# Proteins captured by a C8-linked quercetin probe from white Tagetes erecta petal microsomes

Petal microsomes from a white-flowered African marigold (Tagetes erecta) were incubated with a biotinylated quercetin probe (Q8), or with solvent as a control. Sodium periodate was then added to activate the probe into a reactive ortho-quinone. Bound proteins were pulled down with streptavidin beads to search for enzymes that modify flavonols, including those that hydroxylate quercetin at ring A.

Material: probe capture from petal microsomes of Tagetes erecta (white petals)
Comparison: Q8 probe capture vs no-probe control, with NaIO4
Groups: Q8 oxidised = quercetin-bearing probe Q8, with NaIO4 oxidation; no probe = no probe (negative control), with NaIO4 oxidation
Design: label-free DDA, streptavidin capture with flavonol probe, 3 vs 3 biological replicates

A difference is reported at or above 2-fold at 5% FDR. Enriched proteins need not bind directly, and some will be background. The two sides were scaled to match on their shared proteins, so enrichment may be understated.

Of 108 proteins compared, 39 were enriched.

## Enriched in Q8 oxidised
gene_name	protein_id	protein	fold	replicates_agreeing	q
LOC110872264	XP_021976732.1	uncharacterized protein LOC110872264	18×	3/3	3e-05
LOC110926402	XP_022025855.1	ATP synthase subunit beta, mitochondrial-like	15×	3/3	0.0005
LOC110926329	XP_022025767.1	protein argonaute 1-like	14×	3/3	0.009
LOC110928978	XP_022027749.1	uncharacterized protein LOC110928978	13×	3/3	9e-06
LOC110930905	XP_022029991.1	protein argonaute 4-like	13×	3/3	0.0002
rbcL	P45738	Ribulose bisphosphate carboxylase large chain	12×	3/3	0.0007
LOC110885197	XP_021988579.1	uncharacterized protein LOC110885197	11×	3/3	0.0002
LOC110900006	XP_022002602.1	malate dehydrogenase-like isoform X1	7.7×	3/3	0.0007
LOC110926134	XP_022025577.1	ADP-ribosylation factor 2 isoform X1	7.1×	3/3	0.005
LOC110891469	XP_021994853.1	aspartyl protease family protein 2-like	7.1×	3/3	0.0006
LOC110922518	XP_022022499.1	ribulose bisphosphate carboxylase small chain 4, chloroplastic-like	5.9×	3/3	0.002
atp1	YP_008999569.1	ATPase subunit 1 (mitochondrion)	4.8×	3/3	0.0007
LOC110886363	XP_021989838.1	V-type proton ATPase catalytic subunit A-like	4.8×	3/3	0.005
LOC110872847	XP_021977420.1	annexin D5-like	4.7×	3/3	0.0007
LOC110879883	XP_021984106.1	glyceraldehyde-3-phosphate dehydrogenase, cytosolic-like	4.4×	3/3	0.02
LOC110895209	XP_021998181.1	malate dehydrogenase 1, mitochondrial-like	3.9×	3/3	0.0007
LOC110940013	XP_022037273.1	heat shock cognate 70 kDa protein 2-like	3.7×	3/3	0.005
LOC110890116	XP_021993378.1	elongation factor 2	3.6×	3/3	0.002
LOC110878606	XP_021982649.1	eukaryotic translation initiation factor 2 subunit gamma-like	3.5×	3/3	0.002
LOC110876680	XP_021980539.1	tubulin alpha-3 chain-like	3.5×	3/3	0.01
LOC110886914	XP_021990484.1	peroxisomal fatty acid beta-oxidation multifunctional protein AIM1-like	3.4×	3/3	0.002
LOC110897322	XP_021999770.1	endoplasmin homolog isoform X1	3.2×	3/3	0.0005
LOC110877667	XP_021981524.1	elongation factor 1-alpha-like	3×	3/3	0.0007
LOC110899159	XP_022001722.1	coatomer subunit gamma-2-like isoform X1	2.9×	3/3	0.01
LOC110912734	XP_022013223.1	osmotin-like protein	2.9×	3/3	0.002
LOC110864922	XP_021969778.1	40S ribosomal protein S3-1-like	2.9×	3/3	0.005
LOC110904492	XP_022006029.1	S-adenosylmethionine synthase 2	2.8×	3/3	0.05
LOC110939647	XP_022036914.1	oxygen-evolving enhancer protein 2, chloroplastic-like	2.7×	3/3	0.02
LOC110926376	XP_022025820.1	luminal-binding protein	2.6×	3/3	0.02
LOC110885766	XP_021989167.1	ADP,ATP carrier protein 1, mitochondrial-like	2.4×	3/3	0.01
LOC110865507	XP_021970457.1	tubulin beta-2 chain-like	2.4×	3/3	0.0007
LOC110883614	XP_021987028.1	eukaryotic initiation factor 4A-15-like	2.2×	3/3	0.04
LOC110867677	XP_021972377.1	tubulin beta-2 chain	2.1×	3/3	0.05

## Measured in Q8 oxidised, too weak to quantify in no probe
symbol	accession	protein	replicates_detected
LOC110868490	XP_021973355.1	uncharacterized protein LOC110868490	3/3
LOC110898236	XP_022000687.1	5-methyltetrahydropteroyltriglutamate--homocysteine methyltransferase-like isoform X2	3/3
LOC110882734	XP_021986376.1	fructose-bisphosphate aldolase 6, cytosolic	3/3
LOC110940979	XP_022038246.1	ATP-citrate synthase beta chain protein 2	3/3
LOC110898880	XP_022001429.1	DNA damage-repair/toleration protein DRT100-like	3/3
LOC110929323	XP_022028158.1	valine--tRNA ligase, mitochondrial 1-like	3/3

Homologues of argonaute 1 and argonaute 4 rank among the most enriched proteins, together with several uncharacterized proteins, mitochondrial ATP synthase subunits and Rubisco. Much of the rest consists of abundant chaperones, translation factors and metabolic enzymes. Because proteins were identified against sunflower sequences, names are those of Helianthus homologues.